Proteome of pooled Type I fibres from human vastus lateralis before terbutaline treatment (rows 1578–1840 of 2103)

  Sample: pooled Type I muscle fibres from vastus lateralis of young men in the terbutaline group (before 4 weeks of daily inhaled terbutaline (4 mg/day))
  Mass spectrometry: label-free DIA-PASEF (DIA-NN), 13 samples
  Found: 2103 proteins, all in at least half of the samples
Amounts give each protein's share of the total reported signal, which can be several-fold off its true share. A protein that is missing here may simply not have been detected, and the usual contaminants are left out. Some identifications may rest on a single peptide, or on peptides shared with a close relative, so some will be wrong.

1578. ARPC5L – Actin-related protein 2/3 complex subunit 5-like protein	25 ppm
1579. CARS1 – Cysteine--tRNA ligase, cytoplasmic	25 ppm, seen in 12 of 13
1580. RUVBL1 – RuvB-like 1	25 ppm
1581. WDR77 – Methylosome protein WDR77	25 ppm
1582. EIF4A1 – Eukaryotic initiation factor 4A-I	25 ppm, seen in 11 of 13
1583. NDUFAF5 – Arginine-hydroxylase NDUFAF5, mitochondrial	25 ppm
1584. FKBP5 – Peptidyl-prolyl cis-trans isomerase FKBP5	25 ppm
1585. CNP – 2',3'-cyclic-nucleotide 3'-phosphodiesterase	25 ppm
1586. MFAP4 – Microfibril-associated glycoprotein 4	25 ppm
1587. FNTB – Protein farnesyltransferase subunit beta	25 ppm, seen in 10 of 13
1588. ALAD – Delta-aminolevulinic acid dehydratase	25 ppm
1589. TPD52 – Tumor protein D52	25 ppm, seen in 12 of 13
1590. PTCD3 – Small ribosomal subunit protein mS39	25 ppm
1591. CD2AP – CD2-associated protein	25 ppm
1592. UBE3A – Ubiquitin-protein ligase E3A	25 ppm
1593. LRG1 – Leucine-rich alpha-2-glycoprotein	25 ppm, seen in 12 of 13
1594. MFN2 – Mitofusin-2	25 ppm
1595. DBNL – Drebrin-like protein	25 ppm
1596. SRPRB – Signal recognition particle receptor subunit beta	25 ppm
1597. CLINT1 – Clathrin interactor 1	24 ppm, seen in 11 of 13
1598. ACTR10 – Actin-related protein 10	24 ppm, seen in 10 of 13
1599. DFFA – DNA fragmentation factor subunit alpha	24 ppm, seen in 12 of 13
1600. TLN2 – Talin-2	24 ppm
1601. C9 – Complement component C9	24 ppm
1602. GADD45GIP1 – Large ribosomal subunit protein mL64	24 ppm
1603. DNAJB11 – DnaJ homolog subfamily B member 11	24 ppm
1604. MYO18A – Unconventional myosin-XVIIIa	24 ppm
1605. DDX6 – Probable ATP-dependent RNA helicase DDX6	24 ppm
1606. OSBPL1A – Oxysterol-binding protein-related protein 1	24 ppm
1607. SH3KBP1 – SH3 domain-containing kinase-binding protein 1	24 ppm, seen in 11 of 13
1608. CUL1 – Cullin-1	24 ppm
1609. ERO1A – ERO1-like protein alpha	24 ppm
1610. ACSL3 – Fatty acid CoA ligase Acsl3	24 ppm
1611. PACSIN2 – Protein kinase C and casein kinase substrate in neurons protein 2	24 ppm
1612. LACTB2 – Endoribonuclease LACTB2	24 ppm
1613. GUSB – Beta-glucuronidase	24 ppm
1614. TMPO – Lamina-associated polypeptide 2, isoforms beta/gamma	24 ppm, seen in 12 of 13
1615. GPHN – Gephyrin	24 ppm
1616. TOMM40 – Mitochondrial import receptor subunit TOM40 homolog	24 ppm
1617. TNXB – Tenascin-X	24 ppm
1618. IPO7 – Importin-7	24 ppm
1619. CTSA – Lysosomal protective protein	24 ppm, seen in 11 of 13
1620. EIF6 – Eukaryotic translation initiation factor 6	24 ppm, seen in 12 of 13
1621. COX20 – Cytochrome c oxidase assembly protein COX20, mitochondrial	24 ppm
1622. STX12 – Syntaxin-12	24 ppm
1623. TSTD1 – Thiosulfate:glutathione sulfurtransferase	24 ppm, seen in 7 of 13
1624. PPIC – Peptidyl-prolyl cis-trans isomerase C	24 ppm
1625. GCSH – Glycine cleavage system H protein, mitochondrial	24 ppm, seen in 10 of 13
1626. MRPS7 – Small ribosomal subunit protein uS7m	23 ppm
1627. CTSC – Dipeptidyl peptidase 1	23 ppm
1628. OMA1 – Metalloendopeptidase OMA1, mitochondrial	23 ppm, seen in 12 of 13
1629. SNAP29 – Synaptosomal-associated protein 29	23 ppm
1630. LMO7 – LIM domain only protein 7	23 ppm, seen in 12 of 13
1631. ATP1A1 – Sodium/potassium-transporting ATPase subunit alpha-1	23 ppm
1632. GMPR – GMP reductase 1	23 ppm
1633. COX7A2L – Cytochrome c oxidase subunit 7A2-like, mitochondrial	23 ppm, seen in 12 of 13
1634. MICOS10 – MICOS complex subunit MIC10	23 ppm, seen in 10 of 13
1635. SMYD2 – N-lysine methyltransferase SMYD2	23 ppm
1636. PRKAA1 – 5'-AMP-activated protein kinase catalytic subunit alpha-1	23 ppm
1637. SEPTIN11 – Septin-11	23 ppm, seen in 12 of 13
1638. IGKV2-28 – Immunoglobulin kappa variable 2-28	23 ppm, seen in 9 of 13
1639. RPS27L – Ribosomal protein eS27-like	23 ppm
1640. ITPA – Inosine triphosphate pyrophosphatase	23 ppm, seen in 9 of 13
1641. PBDC1 – Protein PBDC1	23 ppm
1642. TIMM21 – Mitochondrial import inner membrane translocase subunit Tim21	23 ppm, seen in 12 of 13
1643. CLASP2 – CLIP-associating protein 2	23 ppm
1644. NDUFAF4 – NADH dehydrogenase [ubiquinone] 1 alpha subcomplex assembly factor 4	23 ppm
1645. ATP6V1B2 – V-type proton ATPase subunit B, brain isoform	23 ppm
1646. PSMD10 – 26S proteasome non-ATPase regulatory subunit 10	23 ppm
1647. SLK – STE20-like serine/threonine-protein kinase	23 ppm, seen in 12 of 13
1648. ARMT1 – Damage-control phosphatase ARMT1	23 ppm
1649. TPM4 – Tropomyosin alpha-4 chain	23 ppm
1650. PPT1 – Palmitoyl-protein thioesterase 1	22 ppm
1651. NFS1 – Cysteine desulfurase	22 ppm, seen in 9 of 13
1652. IGHV3-30 – Immunoglobulin heavy variable 3-30	22 ppm, seen in 7 of 13
1653. DYNC1LI1 – Cytoplasmic dynein 1 light intermediate chain 1	22 ppm
1654. HMGB2 – High mobility group protein B2	22 ppm
1655. SPEG – Striated muscle preferentially expressed protein kinase	22 ppm
1656. PDCD6 – Programmed cell death protein 6	22 ppm, seen in 11 of 13
1657. RPA3 – Replication protein A 14 kDa subunit	22 ppm
1658. NRDC – Nardilysin	22 ppm, seen in 11 of 13
1659. SERBP1 – SERPINE1 mRNA-binding protein 1	22 ppm
1660. IGHG3 – Immunoglobulin heavy constant gamma 3	22 ppm, seen in 11 of 13
1661. CCDC28B – Coiled-coil domain-containing protein 28B	22 ppm
1662. CAMK2A – Calcium/calmodulin-dependent protein kinase type II subunit alpha	22 ppm, seen in 12 of 13
1663. ACAD9 – Complex I assembly factor ACAD9, mitochondrial	22 ppm, seen in 11 of 13
1664. RAB9A – Ras-related protein Rab-9A	22 ppm, seen in 9 of 13
1665. ISCA2 – Iron-sulfur cluster assembly 2 homolog, mitochondrial	22 ppm
1666. CPNE3 – Copine-3	22 ppm
1667. NOS1 – Nitric oxide synthase 1	22 ppm
1668. ARCN1 – Coatomer subunit delta	21 ppm
1669. MSRB3 – Methionine-R-sulfoxide reductase B3	21 ppm, seen in 11 of 13
1670. TMX3 – Protein disulfide-isomerase TMX3	21 ppm
1671. SKIC8 – Superkiller complex protein 8	21 ppm
1672. DCAF7 – DDB1- and CUL4-associated factor 7	21 ppm
1673. QKI – KH domain-containing RNA-binding protein QKI	21 ppm, seen in 12 of 13
1674. EIF4E3 – Eukaryotic translation initiation factor 4E type 3	21 ppm
1675. LAMP1 – Lysosome-associated membrane glycoprotein 1	21 ppm
1676. PHYKPL – 5-phosphohydroxy-L-lysine phospho-lyase	21 ppm, seen in 11 of 13
1677. PTGR1 – Prostaglandin reductase 1	21 ppm, seen in 12 of 13
1678. FAM114A2 – Protein FAM114A2	21 ppm
1679. TMED7 – Transmembrane emp24 domain-containing protein 7	21 ppm, seen in 11 of 13
1680. EZR – Ezrin	21 ppm, seen in 11 of 13
1681. RPS17 – Small ribosomal subunit protein eS17	21 ppm, seen in 11 of 13
1682. PSMD5 – 26S proteasome non-ATPase regulatory subunit 5	21 ppm, seen in 12 of 13
1683. NT5DC1 – 5'-nucleotidase domain-containing protein 1	21 ppm
1684. MAPDA – N6-Methyl-AMP deaminase	21 ppm
1685. CUL3 – Cullin-3	21 ppm
1686. ATL2 – Atlastin-2	21 ppm
1687. API5 – Apoptosis inhibitor 5	20 ppm, seen in 12 of 13
1688. EGFLAM – Pikachurin	20 ppm, seen in 12 of 13
1689. PITPNA – Phosphatidylinositol transfer protein alpha isoform	20 ppm, seen in 11 of 13
1690. FLII – Protein flightless-1 homolog	20 ppm
1691. VPS37C – Vacuolar protein sorting-associated protein 37C	20 ppm
1692. XRCC5 – X-ray repair cross-complementing protein 5	20 ppm
1693. CNPY2 – Protein canopy homolog 2	20 ppm
1694. FERMT2 – Fermitin family homolog 2	20 ppm, seen in 11 of 13
1695. CD99L2 – CD99 antigen-like protein 2	20 ppm
1696. SCFD1 – Sec1 family domain-containing protein 1	20 ppm, seen in 12 of 13
1697. HSPH1 – Heat shock protein 105 kDa	20 ppm, seen in 12 of 13
1698. SYNC – Syncoilin	20 ppm, seen in 11 of 13
1699. FILIP1 – Filamin-A-interacting protein 1	20 ppm, seen in 12 of 13
1700. EIF4EBP2 – Eukaryotic translation initiation factor 4E-binding protein 2	20 ppm
1701. COL18A1 – Collagen alpha-1(XVIII) chain	20 ppm, seen in 11 of 13
1702. RWDD1 – RWD domain-containing protein 1	20 ppm
1703. AARSD1 – Alanyl-tRNA editing protein Aarsd1	20 ppm
1704. YTHDF3 – YTH domain-containing family protein 3	20 ppm, seen in 12 of 13
1705. TSG101 – Tumor susceptibility gene 101 protein	20 ppm
1706. ACACB – Acetyl-CoA carboxylase 2	20 ppm
1707. TKT – Transketolase	20 ppm
1708. SARNP – SAP domain-containing ribonucleoprotein	20 ppm, seen in 12 of 13
1709. PDIA4 – Protein disulfide-isomerase A4	20 ppm
1710. LAMP2 – Lysosome-associated membrane glycoprotein 2	20 ppm, seen in 12 of 13
1711. PCNP – PEST proteolytic signal-containing nuclear protein	20 ppm
1712. IL18 – Interleukin-18	20 ppm, seen in 11 of 13
1713. GABARAP – Gamma-aminobutyric acid receptor-associated protein	20 ppm
1714. TMT1A – Thiol S-methyltransferase TMT1A	20 ppm, seen in 12 of 13
1715. HDLBP – Vigilin	20 ppm, seen in 10 of 13
1716. PDK4 – [Pyruvate dehydrogenase (acetyl-transferring)] kinase isozyme 4, mitochondrial	20 ppm
1717. TOR1AIP1 – Torsin-1A-interacting protein 1	20 ppm, seen in 11 of 13
1718. AMBP – Protein AMBP	20 ppm
1719. SEC61B – Protein transport protein Sec61 subunit beta	19 ppm, seen in 9 of 13
1720. RPL10 – Large ribosomal subunit protein uL16	19 ppm, seen in 12 of 13
1721. RAB3GAP2 – Rab3 GTPase-activating protein non-catalytic subunit	19 ppm, seen in 8 of 13
1722. ADIRF – Adipogenesis regulatory factor	19 ppm, seen in 11 of 13
1723. CBX3 – Chromobox protein homolog 3	19 ppm, seen in 8 of 13
1724. CKAP4 – Cytoskeleton-associated protein 4	19 ppm
1725. PHYH – Phytanoyl-CoA dioxygenase, peroxisomal	19 ppm, seen in 11 of 13
1726. MAP2K2 – Dual specificity mitogen-activated protein kinase kinase 2	19 ppm
1727. AGT – Angiotensinogen	19 ppm, seen in 9 of 13
1728. ALYREF – THO complex subunit 4	19 ppm
1729. ARHGAP17 – Rho GTPase-activating protein 17	19 ppm, seen in 12 of 13
1730. EIF3C – Eukaryotic translation initiation factor 3 subunit C	19 ppm
1731. MRPL15 – Large ribosomal subunit protein uL15m	19 ppm
1732. SCFD2 – Sec1 family domain-containing protein 2	19 ppm
1733. LAMA4 – Laminin subunit alpha-4	19 ppm
1734. HSPBP1 – Hsp70-binding protein 1	19 ppm
1735. DENR – Density-regulated protein	19 ppm
1736. PPME1 – Protein phosphatase methylesterase 1	19 ppm
1737. APEX1 – DNA repair nuclease/redox regulator APEX1	19 ppm
1738. TUBB4A – Tubulin beta-4A chain	19 ppm
1739. RAB12 – Ras-related protein Rab-12	19 ppm
1740. COPA – Coatomer subunit alpha	19 ppm, seen in 11 of 13
1741. THAP4 – Peroxynitrite isomerase THAP4	19 ppm, seen in 10 of 13
1742. FASTKD2 – FAST kinase domain-containing protein 2, mitochondrial	18 ppm
1743. EIF2B2 – Translation initiation factor eIF2B subunit beta	18 ppm
1744. ETF1 – Eukaryotic peptide chain release factor subunit 1	18 ppm, seen in 10 of 13
1745. AHSA1 – Activator of 90 kDa heat shock protein ATPase homolog 1	18 ppm, seen in 11 of 13
1746. THNSL1 – Threonine synthase-like 1	18 ppm
1747. GART – Trifunctional purine biosynthetic protein adenosine-3	18 ppm
1748. TBC1D17 – TBC1 domain family member 17	18 ppm
1749. ARG1 – Arginase-1	18 ppm, seen in 11 of 13
1750. HEXB – Beta-hexosaminidase subunit beta	18 ppm, seen in 12 of 13
1751. MAVS – Mitochondrial antiviral-signaling protein	18 ppm
1752. SIRT2 – NAD-dependent protein deacetylase sirtuin-2	18 ppm
1753. AHCYL2 – Adenosylhomocysteinase 3	18 ppm
1754. CFHR1 – Complement factor H-related protein 1	18 ppm, seen in 9 of 13
1755. RABGGTA – Geranylgeranyl transferase type-2 subunit alpha	18 ppm
1756. PFKFB2 – 6-phosphofructo-2-kinase/fructose-2,6-bisphosphatase 2	18 ppm
1757. HUWE1 – E3 ubiquitin-protein ligase HUWE1	18 ppm
1758. SPPL2A – Signal peptide peptidase-like 2A	18 ppm
1759. FN3KRP – Ketosamine-3-kinase	18 ppm
1760. CLUH – Clustered mitochondria protein homolog	18 ppm
1761. ATE1 – Arginyl-tRNA--protein transferase 1	18 ppm, seen in 10 of 13
1762. GFM1 – Elongation factor G, mitochondrial	18 ppm
1763. SH3BGRL3 – SH3 domain-binding glutamic acid-rich-like protein 3	18 ppm, seen in 12 of 13
1764. YARS1 – Tyrosine--tRNA ligase, cytoplasmic	18 ppm
1765. ZRANB2 – Zinc finger Ran-binding domain-containing protein 2	18 ppm, seen in 12 of 13
1766. SULT1A3 – Sulfotransferase 1A3	18 ppm
1767. PRKAG1 – 5'-AMP-activated protein kinase subunit gamma-1	18 ppm, seen in 11 of 13
1768. C8orf82 – UPF0598 protein C8orf82	17 ppm
1769. CACYBP – Calcyclin-binding protein	17 ppm, seen in 10 of 13
1770. TMEM43 – Transmembrane protein 43	17 ppm, seen in 9 of 13
1771. MANF – Mesencephalic astrocyte-derived neurotrophic factor	17 ppm
1772. SARS2 – Serine--tRNA ligase, mitochondrial	17 ppm
1773. SAR1A – Small COPII coat GTPase SAR1A	17 ppm
1774. HNRNPH3 – Heterogeneous nuclear ribonucleoprotein H3	17 ppm
1775. PRUNE1 – Exopolyphosphatase PRUNE1	17 ppm
1776. OPTN – Optineurin	17 ppm
1777. LRRFIP2 – Leucine-rich repeat flightless-interacting protein 2	17 ppm, seen in 12 of 13
1778. ARL1 – ADP-ribosylation factor-like protein 1	17 ppm, seen in 7 of 13
1779. LMNB1 – Lamin-B1	17 ppm, seen in 10 of 13
1780. HPR – Haptoglobin-related protein	17 ppm
1781. RDH14 – Retinol dehydrogenase 14	17 ppm, seen in 12 of 13
1782. ABLIM1 – Actin-binding LIM protein 1	17 ppm
1783. MAIP1 – m-AAA protease-interacting protein 1, mitochondrial	17 ppm
1784. EIF3E – Eukaryotic translation initiation factor 3 subunit E	17 ppm, seen in 12 of 13
1785. JCHAIN – Immunoglobulin J chain	17 ppm, seen in 12 of 13
1786. NRBP1 – Nuclear receptor-binding protein	17 ppm
1787. CD44 – CD44 antigen	17 ppm
1788. SNRPB – Small nuclear ribonucleoprotein-associated proteins B and B'	17 ppm, seen in 10 of 13
1789. TXNRD2 – Thioredoxin reductase 2, mitochondrial	17 ppm, seen in 11 of 13
1790. NIPSNAP3A – Protein NipSnap homolog 3A	17 ppm, seen in 11 of 13
1791. MATR3 – Matrin-3	17 ppm
1792. PEPD – Xaa-Pro dipeptidase	17 ppm, seen in 12 of 13
1793. ABHD11 – sn-1-specific diacylglycerol lipase ABHD11	17 ppm
1794. ADISSP – Adipose-secreted signaling protein	17 ppm
1795. TIGAR – Fructose-2,6-bisphosphatase TIGAR	16 ppm, seen in 10 of 13
1796. BRCC3 – Lys-63-specific deubiquitinase BRCC36	16 ppm, seen in 12 of 13
1797. XPO4 – Exportin-4	16 ppm
1798. PAK1 – Serine/threonine-protein kinase PAK 1	16 ppm
1799. PFDN4 – Prefoldin subunit 4	16 ppm
1800. GLTP – Glycolipid transfer protein	16 ppm
1801. MAPK9 – Mitogen-activated protein kinase 9	16 ppm, seen in 11 of 13
1802. ALPK3 – Alpha-protein kinase 3	16 ppm
1803. NXN – Nucleoredoxin	16 ppm
1804. VPS36 – Vacuolar protein-sorting-associated protein 36	16 ppm, seen in 12 of 13
1805. DBN1 – Drebrin	16 ppm, seen in 12 of 13
1806. RPL13A – Large ribosomal subunit protein uL13	16 ppm, seen in 12 of 13
1807. BPGM – Bisphosphoglycerate mutase	16 ppm
1808. NT5C – 5'(3')-deoxyribonucleotidase, cytosolic type	16 ppm, seen in 12 of 13
1809. YBX1 – Y-box-binding protein 1	16 ppm
1810. POLDIP2 – Polymerase delta-interacting protein 2	16 ppm
1811. CRK – Adapter molecule crk	16 ppm
1812. RALY – RNA-binding protein Raly	16 ppm
1813. SEPHS1 – Selenide, water dikinase 1	16 ppm, seen in 11 of 13
1814. SIRT3 – NAD-dependent protein deacetylase sirtuin-3, mitochondrial	16 ppm
1815. CCAR2 – Cell cycle and apoptosis regulator protein 2	16 ppm, seen in 12 of 13
1816. TRMT10C – tRNA methyltransferase 10 homolog C	16 ppm
1817. PIP4K2B – Phosphatidylinositol 5-phosphate 4-kinase type-2 beta	16 ppm
1818. SHMT1 – Serine hydroxymethyltransferase, cytosolic	16 ppm
1819. DEFA1 – Neutrophil defensin 1	16 ppm, seen in 7 of 13
1820. CNBP – CCHC-type zinc finger nucleic acid binding protein	16 ppm
1821. CIAPIN1 – Anamorsin	16 ppm, seen in 8 of 13
1822. CDK5RAP3 – CDK5 regulatory subunit-associated protein 3	16 ppm, seen in 12 of 13
1823. CTSZ – Cathepsin Z	16 ppm, seen in 12 of 13
1824. EIF5B – Eukaryotic translation initiation factor 5B	16 ppm, seen in 11 of 13
1825. OSBPL6 – Oxysterol-binding protein-related protein 6	16 ppm
1826. SPAG9 – C-Jun-amino-terminal kinase-interacting protein 4	16 ppm
1827. EPS15L1 – Epidermal growth factor receptor substrate 15-like 1	16 ppm
1828. SERPINH1 – Serpin H1	16 ppm
1829. PET117 – Protein PET117 homolog, mitochondrial	15 ppm, seen in 11 of 13
1830. COMMD3 – COMM domain-containing protein 3	15 ppm
1831. CDC37L1 – Hsp90 co-chaperone Cdc37-like 1	15 ppm, seen in 8 of 13
1832. OXCT1 – Succinyl-CoA:3-ketoacid coenzyme A transferase 1, mitochondrial	15 ppm, seen in 9 of 13
1833. FNTA – Protein farnesyltransferase/geranylgeranyltransferase type-1 subunit alpha	15 ppm
1834. ERP44 – Endoplasmic reticulum resident protein 44	15 ppm
1835. TECR – Very-long-chain enoyl-CoA reductase	15 ppm, seen in 10 of 13
1836. NUDT2 – Bis(5'-nucleosyl)-tetraphosphatase [asymmetrical]	15 ppm, seen in 11 of 13
1837. COL1A1 – Collagen alpha-1(I) chain	15 ppm, seen in 12 of 13
1838. POTEJ – POTE ankyrin domain family member J	15 ppm, seen in 10 of 13
1839. MRPS17 – Small ribosomal subunit protein uS17m	15 ppm, seen in 11 of 13
1840. FLOT2 – Flotillin-2	15 ppm, seen in 12 of 13